Title: NCU02016 Uncharacterized protein, Neurospora crassa

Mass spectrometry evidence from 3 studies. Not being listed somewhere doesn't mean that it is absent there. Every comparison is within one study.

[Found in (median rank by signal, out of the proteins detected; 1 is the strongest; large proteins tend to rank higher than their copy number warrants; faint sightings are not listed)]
• cultured cells: no. 740 of 3200 (2 studies, 540 to 930)
• mycelium: no. 1600 of 3600 (1 study)
• conidia: no. 1900 of 3600 (1 study)